## Proteins of the outer membrane fraction of Pseudomonas aeruginosa PA14 (rows 1–244 of 489)

Wild-type Pseudomonas aeruginosa PA14 was grown overnight in LB, lysed by lysozyme and sonication, and membranes were pelleted by centrifugation. Inner membranes were dissolved with the detergent N-lauroyl sarcosine, leaving an outer membrane-enriched fraction. This strain is the parent of knockouts in the translocation and assembly module (TamA and TamB), which helps insert some β-barrel proteins into the outer membrane.

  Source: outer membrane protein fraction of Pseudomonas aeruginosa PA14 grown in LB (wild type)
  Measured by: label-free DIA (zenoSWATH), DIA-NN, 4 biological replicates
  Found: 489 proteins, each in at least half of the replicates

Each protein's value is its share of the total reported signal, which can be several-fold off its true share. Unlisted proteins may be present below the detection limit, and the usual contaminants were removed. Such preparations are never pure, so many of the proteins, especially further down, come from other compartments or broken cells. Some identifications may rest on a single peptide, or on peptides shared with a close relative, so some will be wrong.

Outer membrane porin F (oprF): 280000 ppm; OmpW family protein (ALP65_02700): 98000 ppm; PhoP/Q and low Mg2+ inducible outer membrane prote (ALP65_03678): 96000 ppm; OprD (oprD): 87000 ppm; Protease IV (prpL): 65000 ppm; Major outer membrane lipoprotein (oprI): 42000 ppm; Glycine zipper 2TM domain protein (N8E94_20785): 29000 ppm; Lipid A deacylase PagL (pagL): 29000 ppm; Uncharacterized protein (DT376_40265): 26000 ppm; Porin (ALP65_03806): 16000 ppm; Flagellin (fliC): 14000 ppm; Prealbumin-like fold domain-containing protein (ALP65_01480): 14000 ppm; Peptidoglycan-associated lipoprotein (oprL): 12000 ppm; Outer membrane porin, OprD family protein (CSB93_1571): 12000 ppm; OmpA family protein (GNQ20_14950): 7800 ppm; Putative outer membrane efflux protein (PA4974): 7700 ppm; Outer membrane copper receptor OprC (DT376_12130): 7200 ppm; LPS-assembly lipoprotein LptE (lptE): 5600 ppm; Porin (ALP65_00072): 5200 ppm; Anaerobically-induced outer membrane porin OprE (N8E94_01550): 5000 ppm; Cbb3-type cytochrome c oxidase subunit II (TUEID40_01053): 4500 ppm.
LPS-assembly protein LptD (lptD): 4100 ppm; Putative outer membrane porin (GNQ20_28585): 3500 ppm; Porin B (oprB): 3500 ppm; Outer membrane protein OprM (oprM): 3500 ppm; Ferripyoverdine receptor (fpvA): 3200 ppm; VacJ family lipoprotein (GNQ48_30985): 3100 ppm; Polyhydroxyalkanoate synthesis protein PhaF (ALP65_03241): 2800 ppm; Long-chain fatty acid transport protein (GNQ48_03095): 2800 ppm; Outer membrane protein (opmD): 2500 ppm; LysM domain/BON superfamily protein (PA5178): 2500 ppm; Putative outer membrane protein (N8E94_05870): 2000 ppm; Lipoprotein YiaD (ALP65_04132): 2000 ppm; Outer membrane protein assembly factor BamA (bamA): 2000 ppm; Heme/hemoglobin uptake receptor PhuR (CAZ10_03000): 2000 ppm; Membrane-bound lysozyme inhibitor of C-type lysozyme (mliC): 1800 ppm; Nucleoside-specific channel-forming protein, Tsx (ALP65_02691): 1800 ppm; Type 4 fimbrial biogenesis outer membrane protein PilQ (pilQ): 1800 ppm; Probable TonB-dependent siderophore receptor PiuA (piuA): 1800 ppm; Universal stress family protein (ALP65_03397): 1800 ppm; Putative outer membrane porin (CAZ10_20805): 1600 ppm; Multidrug resistance protein MexB (mexB): 1500 ppm.
LysM domain/BON superfamily protein (CAZ10_15250): 1400 ppm; B-type flagellin (A0A6M5KA93): 1300 ppm, found in 3 of 4; Pilin (IPC737_21205): 1200 ppm; Lipopeptide (lppL): 1200 ppm, found in 3 of 4; TolC family outer membrane protein (L4V69_35360): 1100 ppm; Lipolytic enzyme (lip5): 1100 ppm; DUF1311 domain-containing protein (CAZ10_04170): 1100 ppm; NAD-glutamate dehydrogenase (GNQ48_14390): 1100 ppm; Putative lipoprotein (CSB93_2617): 1100 ppm; Peptide chain release factor RF-3 (GNQ48_11145): 1100 ppm; Large ribosomal subunit protein bL25 (rplY): 1000 ppm; Large ribosomal subunit protein bL21 (rplU): 1000 ppm; Sn-glycerol-3-phosphate transporter (GNQ48_02820): 960 ppm; Bacterioferritin BfrB (bfrB): 850 ppm; DUF4398 domain-containing protein (N8E94_06695): 830 ppm; Elongation factor Tu (tuf1): 830 ppm; DUF4136 domain-containing protein (CAZ10_02555): 820 ppm; Outer membrane porin, OprD family (DT376_38090): 810 ppm; POTRA domain-containing protein (PSPA7_5270): 770 ppm; Large ribosomal subunit protein uL2 (rplB): 770 ppm; DUF4823 domain-containing protein (ALP65_01229): 730 ppm.
Sec translocon accessory complex subunit YajC (PA3822): 710 ppm; Fe(III) dicitrate transport protein FecA (GNQ48_14965): 710 ppm; Porin (DT376_26815): 700 ppm; OsmE family transcriptional regulator (osmE): 670 ppm; Fucose-binding lectin (GNQ48_13135): 670 ppm; Small ribosomal subunit protein uS11 (rpsK): 630 ppm; Secretin/TonB short N-terminal domain-containing protein (ALP65_03627): 600 ppm; Peptidoglycan-associated lipoprotein (pal): 590 ppm; Putative serine protease (N8E94_07485): 580 ppm; Small ribosomal subunit protein uS7 (rpsG): 570 ppm; Small ribosomal subunit protein bS1 (rpsA): 570 ppm; DUF1302 domain-containing protein (CSB93_3297): 550 ppm; Small ribosomal subunit protein bS16 (rpsP): 510 ppm; Ubiquinol-cytochrome c reductase iron-sulfur subunit (PA14_57570): 500 ppm; Putative porin (CAZ10_31910): 490 ppm; Putative hemolysin activation/secretion protein (IPC737_31270): 470 ppm; ATP synthase subunit alpha (atpA): 470 ppm; Succinate dehydrogenase flavoprotein subunit (sdhA): 450 ppm; DUF1302 domain-containing protein (CAZ10_29610): 440 ppm; Small ribosomal subunit protein uS17 (rpsQ): 440 ppm; Outer membrane protein assembly factor BamD (bamD): 430 ppm.
Multidrug resistance protein MexA (mexA): 410 ppm; Putative integral membrane protein (CAZ10_33220): 400 ppm; Outer membrane protein OprM (PA2525): 400 ppm; Secretin (PA14_55920): 390 ppm; ATP synthase subunit beta (atpD): 380 ppm; Uncharacterized protein (ALP65_01877): 380 ppm; Multidrug transporter (ALP65_00661): 370 ppm; Motility hub protein FimV (fimV): 370 ppm; Large ribosomal subunit protein uL1 (rplA): 370 ppm; N-acetylmuramoyl-L-alanine amidase (GNQ48_22820): 370 ppm; DNA-directed RNA polymerase subunit alpha (rpoA): 360 ppm; Putative TonB-dependent receptor (N8E94_14355): 350 ppm; Large ribosomal subunit protein uL6 (rplF): 350 ppm; Alkyl hydroperoxide reductase C (ahpC): 340 ppm; Elongation factor G 1 (fusA): 330 ppm; Putative tonB-dependent receptor (btuB): 330 ppm; Succinate dehydrogenase iron-sulfur subunit (N8E94_18000): 330 ppm; Large ribosomal subunit protein uL3 (rplC): 320 ppm; POTRA domain-containing protein (ALP65_03044): 320 ppm; Small ribosomal subunit protein uS8 (rpsH): 320 ppm; Outer membrane protein assembly factor BamE (CSB93_0663): 320 ppm.
YajG family lipoprotein (ALP65_03735): 320 ppm; Transcriptional regulatory protein AlgP (algP): 320 ppm; Large ribosomal subunit protein bL9 (rplI): 310 ppm; Insulin-cleaving metalloproteinase outer membrane (N8E94_23360): 300 ppm; TonB-dependent receptor (CAZ10_24560): 290 ppm; Trans-2,3-dihydro-3-hydroxyanthranilate isomerase (phzF1): 290 ppm; Flagellar P-ring protein (flgI): 290 ppm; Large ribosomal subunit protein uL5 (rplE): 290 ppm; Curli production assembly/transport component CsgG (ALP65_03381): 290 ppm; alcohol dehydrogenase (adhA): 290 ppm; Small ribosomal subunit protein uS9 (rpsI): 280 ppm; Large ribosomal subunit protein uL4 (rplD): 280 ppm; Aconitate hydratase A (acnA): 280 ppm; ATP synthase gamma chain (atpG): 280 ppm; Uncharacterized protein (EXA44): 270 ppm; Transcription termination/antitermination protein NusG (nusG): 260 ppm, found in 3 of 4; Alkyl hydroperoxide reductase (N8E94_07515): 260 ppm; Large ribosomal subunit protein bL20 (rplT): 250 ppm; Porin (F7O97_25620): 250 ppm; Outer membrane assembly lipoprotein YfiO (N8E94_29565): 240 ppm; Functional amyloid transporter FapF (fapF): 240 ppm.
Small ribosomal subunit protein uS5 (rpsE): 240 ppm; General secretion pathway protein D (gspD): 230 ppm; Aliphatic sulfonates import ATP-binding protein SsuB (ALP65_00616): 230 ppm, found in 3 of 4; DUF4105 domain-containing protein (CAZ10_23945): 230 ppm; Pyruvate dehydrogenase E1 component (aceE): 230 ppm, found in 3 of 4; Polyribonucleotide nucleotidyltransferase (pnp): 230 ppm; Putative dienelactone hydrolase (CAZ10_36835): 220 ppm, found in 2 of 4; Putative nonribosomal peptide synthetase (N8E94_04505): 220 ppm; oxoglutarate dehydrogenase (succinyl-transferring) (GNQ20_06660): 220 ppm; Small ribosomal subunit protein uS12 (rpsL): 220 ppm; Catalase A (katA): 220 ppm; PAS domain S-box protein (CAZ10_37575): 220 ppm; Lipoprotein (N8E94_19030): 210 ppm; Uncharacterized protein (N8E94_19035): 210 ppm, found in 3 of 4; Enamine/imine deaminase (CSB93_0960): 210 ppm; Putative outer membrane protein, OmpA family (GNQ48_06805): 210 ppm; Outer membrane protein assembly factor BamB (bamB): 210 ppm; Large ribosomal subunit protein uL11 (rplK): 210 ppm; Type VI secretion system-associated lipoprotein TagQ (PA14_00820): 200 ppm; Valine--tRNA ligase (valS): 200 ppm; Probable cytosol aminopeptidase (pepA): 200 ppm.
Putative purine-binding chemotaxis protein CheW (N8E94_18625): 200 ppm; Inosine-5'-monophosphate dehydrogenase (guaB): 200 ppm, found in 3 of 4; Alkaline protease secretion protein AprF (aprF): 200 ppm; Aminopeptidase N (ALP65_02732): 190 ppm, found in 3 of 4; Tol-Pal system protein TolB (tolB): 190 ppm; Glutamine synthetase (glnA): 190 ppm; DNA-directed RNA polymerase subunit beta' (rpoC): 190 ppm; DNA-directed RNA polymerase subunit beta (rpoB): 180 ppm; OprF (X2J116): 180 ppm, found in 3 of 4; Peptidyl-prolyl cis-trans isomerase (CSB93_3030): 180 ppm; Dihydrolipoyl dehydrogenase (lpdG): 180 ppm; Flagellar hook protein FlgE (flgE): 180 ppm; Ketol-acid reductoisomerase (NADP(+)) (ilvC): 170 ppm; Large ribosomal subunit protein uL16 (rplP): 170 ppm; Channel protein TolC (IPC1295_07825): 170 ppm; Flagellar L-ring protein (flgH): 170 ppm; Cyanide-insensitive cytochrome bd quinol oxidase subunit I (ALP65_04384): 170 ppm; Small ribosomal subunit protein uS19 (rpsS): 160 ppm; Chaperonin GroEL (groEL): 160 ppm; Cbb3-type cytochrome c oxidase subunit (ccoP): 160 ppm, found in 3 of 4; TonB-dependent receptor family protein (F7O97_23900): 160 ppm.
BON domain protein (CAZ10_02850): 160 ppm; Small ribosomal subunit protein uS10 (rpsJ): 160 ppm; Pilin (N8E94_24155): 150 ppm; Quorum-sensing-regulated virulence factor family protein (ALP65_00712): 150 ppm; Putative secretion system protein (N8E94_12335): 150 ppm; Nitrogen regulatory P-II family protein (glnK): 150 ppm, found in 3 of 4; Uncharacterized protein (ALP65_01655): 150 ppm; Adenylosuccinate synthetase (purA): 150 ppm; 5-methylphenazine-1-carboxylate 1-monooxygenase (phzS): 140 ppm, found in 3 of 4; Large ribosomal subunit protein bL34 (rpmH): 140 ppm, found in 3 of 4; BON domain-containing protein (ALP65_00494): 140 ppm; Putative major cold shock protein (DT376_35590): 140 ppm; Transcription termination/antitermination protein NusA (nusA): 140 ppm; Putative surface lipoprotein (GNQ20_26895): 140 ppm; Outer-membrane lipoprotein YfiB (yfiB): 140 ppm; Chromosome partitioning protein ParA (ALP65_00295): 140 ppm; Outer membrane protein assembly factor BamC (PA1011): 140 ppm, found in 3 of 4; Co-chaperonin GroES (groES): 140 ppm; Phosphate starvation-inducible protein (GNQ20_09930): 140 ppm, found in 3 of 4; Large ribosomal subunit protein bL12 (rplL): 130 ppm; Mercuric reductase (merA): 130 ppm, found in 2 of 4.
Alanine/glycine:cation symporter family protein (GNQ48_06220): 130 ppm; Small ribosomal subunit protein uS13 (rpsM): 130 ppm; Paraquat-inducible protein B-like protein (IPC1295_16140): 130 ppm; Large ribosomal subunit protein uL15 (rplO): 130 ppm; PrkA AAA domain protein (CAZ10_18930): 130 ppm, found in 3 of 4; Dihydrolipoyllysine-residue succinyltransferase component of 2-oxoglutarate dehydrogenase complex (sucB): 130 ppm; DUF3298 domain-containing protein (ALP65_00262): 130 ppm; Chaperone protein DnaK (dnaK): 120 ppm; Efflux pump membrane transporter BepE (bepE_1): 120 ppm, found in 3 of 4; Large ribosomal subunit protein uL14 (rplN): 120 ppm; Small ribosomal subunit protein uS4 (rpsD): 120 ppm; Large ribosomal subunit protein bL27 (rpmA): 120 ppm; Putative 4-hydroxy-4-methyl-2-oxoglutarate aldolase (PLES_35571): 120 ppm; Large ribosomal subunit protein bL19 (rplS): 120 ppm; Protein NirF (nirF): 120 ppm; Small ribosomal subunit protein bS21 (rpsU): 120 ppm, found in 3 of 4; Cbb3-type cytochrome c oxidase subunit (CSB93_5068): 120 ppm; DUF481 domain-containing protein (ALP65_00521): 120 ppm; Adenylate cyclase (CAZ10_17345): 120 ppm; Lipoprotein, putative (PSPA7_1887): 120 ppm; Elongation factor P (efp): 110 ppm.
Lipopolysaccharide export system protein LptH (lptH): 110 ppm; Large ribosomal subunit protein uL10 (rplJ): 110 ppm; Putative cytochrome c oxidase subunit (ccoO): 110 ppm; 2,3-dehydroadipyl-CoA hydratase (CSB93_6135): 110 ppm; Translation initiation factor IF-2 (infB): 110 ppm; Small ribosomal subunit protein uS2 (rpsB): 110 ppm; Universal stress protein (IPC1295_16000): 110 ppm; 2-heptyl-4(1H)-quinolone synthase subunit PqsC (pqsC): 110 ppm; 6,7-dimethyl-8-ribityllumazine synthase (ribH): 110 ppm; NADH-quinone oxidoreductase subunit C/D (nuoC): 110 ppm; Cell shape-determining protein MreB (mreB): 110 ppm; serine-type D-Ala-D-Ala carboxypeptidase (IPC1295_14640): 110 ppm; ADP/GDP-polyphosphate phosphotransferase (PA14_01730): 100 ppm; Ribonuclease E (rne): 100 ppm; N-acetylmuramoyl-L-alanine amidase (F7R07_30420): 100 ppm; Arginine deiminase (arcA): 100 ppm; Acyl-coenzyme A dehydrogenase (GNQ48_31450): 100 ppm; Acetyl-CoA acetyltransferase (atoB): 99 ppm, found in 2 of 4; Isocitrate lyase (PA2634): 98 ppm, found in 3 of 4; Universal stress protein (ALP65_03866): 97 ppm; Flagellar hook-associated protein 2 (IPC737_14265): 96 ppm.
YgdI/YgdR family lipoprotein (ALP65_03251): 96 ppm; Large ribosomal subunit protein uL24 (rplX): 96 ppm; Redoxin domain-containing protein (ALP65_00793): 95 ppm, found in 3 of 4; Large ribosomal subunit protein bL31 (rpmE): 95 ppm; Putative membrane protein (PA14_20870): 95 ppm, found in 3 of 4; 2,3,4,5-tetrahydropyridine-2,6-dicarboxylate N-succinyltransferase (dapD): 95 ppm, found in 3 of 4; AAA family protein disaggregase ClpG (clpG): 95 ppm; Translocation and assembly module subunit TamA (CAZ10_13770): 93 ppm, found in 3 of 4; Proline--tRNA ligase (proS): 92 ppm; TonB-dependent siderophore receptor family protein (CSB93_3022): 91 ppm, found in 2 of 4; GTPase Der (der): 90 ppm, found in 3 of 4; Beta sliding clamp (dnaN): 90 ppm, found in 3 of 4; Large ribosomal subunit protein bL32 (rpmF): 88 ppm.

The major porin OprF leads the list, followed by an OmpW-family protein, the OprH-like PhoP/Q-inducible protein, the porin OprD and the lipoprotein OprI, as expected for the Pseudomonas outer membrane. LPS-assembly proteins LptD and LptE, the assembly factor BamA, efflux channels such as OprM and TonB-dependent siderophore receptors are also detected. The fraction is crude: some inner membrane proteins, such as a cbb3-type oxidase subunit, and ribosomal and cytoplasmic proteins are present at lower levels.